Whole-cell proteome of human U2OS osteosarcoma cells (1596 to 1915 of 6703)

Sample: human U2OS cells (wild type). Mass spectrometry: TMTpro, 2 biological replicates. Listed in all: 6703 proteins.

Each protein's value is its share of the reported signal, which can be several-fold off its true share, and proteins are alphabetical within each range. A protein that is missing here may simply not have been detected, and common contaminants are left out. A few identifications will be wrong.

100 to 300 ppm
Gene,Accession
AACS,Q86V21
AARS2,Q5JTZ9
ABAT,P80404
ABCC1,P33527
ABCF2,Q9UG63
ACAA1,P09110
ACAD9,Q9H845
ACTC1,P68032
ACTL6A,O96019
ADD1,P35611
AGO2,Q9UKV8
AIMP2,Q13155
AIP,O00170
ALDOC,P09972
ALOX5,P09917
AMPH,P49418
ANAPC1,Q9H1A4
ANKLE2,Q86XL3
ANKRD17,O75179
ARAP1,Q96P48
ARHGAP1,Q07960
ARL6IP5,O75915
ARL8B,Q9NVJ2
ARPC1B,O15143
ASH2L,Q9UBL3
ATG3,Q9NT62
ATP1B3,P54709
BAX,Q07812
BCAS2,O75934
BCCIP,Q9P287
BICD2,Q8TD16
BLVRB,P30043
BPNT1,O95861
BRIX1,Q8TDN6
C8orf82,Q6P1X6
CAMK2G,Q13555
CAPNS1,P04632
CARHSP1,Q9Y2V2
CARM1,Q86X55
CASP8,Q14790
CAT,P04040
CC2D1B,Q5T0F9
CCDC124,Q96CT7
CCDC93,Q567U6
CCZ1B,P86790
CDC16,Q13042
CDC23,Q9UJX2
CDC40,O60508
CDK12,Q9NYV4
CDK2,P24941
CDK5RAP3,Q96JB5
CHUK,O15111
CIAPIN1,Q6FI81
CNPY3,Q9BT09
COG7,P83436
COPE,O14579
COPS4,Q9BT78
COPS6,Q7L5N1
CPPED1,Q9BRF8
CPSF6,Q16630
CPT2,P23786
CRTAP,O75718
CSPG4,Q6UVK1
CTDSPL2,Q05D32
CTSA,P10619
DBNL,Q9UJU6
DCAF1,Q9Y4B6
DDX20,Q9UHI6
DDX31,Q9H8H2
DDX39B,Q13838
DENR,O43583
DHX8,Q14562
DLG1,Q12959
DNM2,P50570
DNMBP,Q6XZF7
DPF2,Q92785
DPM1,O60762
DYNLL1,P63167
ECH1,Q13011
EEF1E1,O43324
EIF2B5,Q13144
EIF4G3,O43432
ELMO2,Q96JJ3
ENAH,Q8N8S7
EPS15L1,Q9UBC2
ERAL1,O75616
ERCC3,P19447
ERH,P84090
ERI3,O43414
ERLIN1,O75477
ERLIN2,O94905
EXOC1,Q9NV70
FABP5,Q01469
FAHD2A,Q96GK7
FAM91A1,Q658Y4
FAM98B,Q52LJ0
FAR1,Q8WVX9
FKBP3,Q00688
FKBP8,Q14318
FUBP3,Q96I24
FUS,P35637
FYCO1,Q9BQS8
GALK1,P51570
GCLC,P48506
GIGYF2,Q6Y7W6
GIPC1,O14908
GLRX3,O76003
GMFB,P60983
GNAI2,P04899
GNL1,P36915
GNPDA2,Q8TDQ7
GOPC,Q9HD26
GPX8,Q8TED1
GRPEL1,Q9HAV7
GSK3B,P49841
GSPT1,P15170
GSS,P48637
GTF2E2,P29084
GYS1,P13807
H2BC18,Q5QNW6
HDAC6,Q9UBN7
HMGB3,O15347
HSBP1,O75506
HSPA14,Q0VDF9
HTATSF1,O43719
ILVBL,A1L0T0
INTS1,Q8N201
INTS8,Q75QN2
IPO8,O15397
IREB2,P48200
IRGQ,Q8WZA9
ITM2B,Q9Y287
ITPR3,Q14573
ITSN2,Q9NZM3
IWS1,Q96ST2
JAK1,P23458
KIF1C,O43896
KIFBP,Q96EK5
KRR1,Q13601
LAMB1,P07942
LAMC1,P11047
LANCL2,Q9NS86
LARP7,Q4G0J3
LBR,Q14739
LIG3,P49916
LNPEP,Q9UIQ6
LPCAT1,Q8NF37
LRRC47,Q8N1G4
LUC7L,Q9NQ29
LUZP1,Q86V48
MAP1S,Q66K74
MCMBP,Q9BTE3
METTL3,Q86U44
MFGE8,Q08431
MFN1,Q8IWA4
MGME1,Q9BQP7
MICALL1,Q8N3F8
MRPL1,Q9BYD6
MRPL11,Q9Y3B7
MRPL19,P49406
MRPS31,Q92665
MRPS7,Q9Y2R9
MTHFD2,P13995
MTPAP,Q9NVV4
MVD,P53602
MYO9B,Q13459
NARS2,Q96I59
NBN,O60934
NDUFA10,O95299
NDUFA5,Q16718
NDUFS2,O75306
NDUFV2,P19404
NEK7,Q8TDX7
NFKB1,P19838
NHERF1,O14745
NIPBL,Q6KC79
NMT1,P30419
NOL6,Q9H6R4
NOL7,Q9UMY1
NOP14,P78316
NOP9,Q86U38
NPC2,P61916
NQO1,P15559
NUCB1,Q02818
NUDCD1,Q96RS6
NUDT21,O43809
NUDT5,Q9UKK9
NUP37,Q8NFH4
OGA,O60502
OGT,O15294
OPTN,Q96CV9
ORC3,Q9UBD5
ORC4,O43929
OS9,Q13438
OSBPL8,Q9BZF1
OSTC,Q9NRP0
PAK1,Q13153
PBXIP1,Q96AQ6
PCID2,Q5JVF3
PEBP1,P30086
PFKP,Q01813
PFN2,P35080
PHF3,Q92576
PIGT,Q969N2
PIK3R4,Q99570
PLEKHA5,Q9HAU0
POLDIP3,Q9BY77
POP1,Q99575
PPIG,Q13427
PPP1R9B,Q96SB3
PPP2R5E,Q16537
PPP4R1,Q8TF05
PPP6C,O00743
PRC1,O43663
PRKAA1,Q13131
PRKRA,O75569
PRPF3,O43395
PRPF38A,Q8NAV1
PRPSAP1,Q14558
PRRC1,Q96M27
PSAT1,Q9Y617
PSMA2,P25787
PSMB3,P49720
PSMB5,P28074
PSMB7,Q99436
PSMD7,P51665
PSMD8,P48556
PTBP2,Q9UKA9
PTPRG,P23470
PUM1,Q14671
PURB,Q96QR8
PUS1,Q9Y606
QSOX2,Q6ZRP7
RAB14,P61106
RAB1A,P62820
RABEP1,Q15276
RABGGTA,Q92696
RABGGTB,P53611
RANBP6,O60518
RASA1,P20936
RFC2,P35250
RFC4,P35249
RPIA,P49247
RPL13,P26373
RPL14,P50914
RPL15,P61313
RPL29,P47914
RPRD2,Q5VT52
RPS26,P62854
RPS6KA1,Q15418
RTF2,Q9BY42
S100A11,P31949
SAFB2,Q14151
SAP30BP,Q9UHR5
SAR1A,Q9NR31
SEC11A,P67812
SEC13,P55735
SERPINB8,P50452
SIPA1L1,O43166
SLC1A5,Q15758
SLC25A12,O75746
SLC39A10,Q9ULF5
SMARCA2,P51531
SMARCD2,Q92925
SNAP23,O00161
SPATS2L,Q9NUQ6
SPCS2,Q15005
SPCS3,P61009
SPTBN2,O15020
SPTLC1,O15269
SRP14,P37108
SRP9,P49458
STAMBP,O95630
STX5,Q13190
STXBP2,Q15833
SUCLG1,P53597
SUPV3L1,Q8IYB8
SYNJ2BP,P57105
TACC3,Q9Y6A5
TBC1D4,O60343
TBC1D5,Q92609
TBK1,Q9UHD2
TCEA1,P23193
TFAM,Q00059
THADA,Q6YHU6
THBS1,P07996
THOC3,Q96J01
TIMM50,Q3ZCQ8
TMEM109,Q9BVC6
TMEM214,Q6NUQ4
TMX4,Q9H1E5
TPD52,P55327
TRIM22,Q8IYM9
TRIM26,Q12899
TRIM32,Q13049
TRIM33,Q9UPN9
TRNT1,Q96Q11
TSG101,Q99816
TSPO,P30536
TTLL12,Q14166
TUBA1C,Q9BQE3
TUBB6,Q9BUF5
TUBGCP2,Q9BSJ2
UBE2N,P61088
UFM1,P61960
UPF2,Q9HAU5
UQCRFS1,P47985
VPS45,Q9NRW7
VRK2,Q86Y07
WASF2,Q9Y6W5
WASH2P,Q6VEQ5
WDR5,P61964
WDR6,Q9NNW5
WDR82,Q6UXN9
XRN1,Q8IZH2
YAP1,P46937
YES1,P07947
ZC3H15,Q8WU90
ZC3H7B,Q9UGR2
ZFYVE16,Q7Z3T8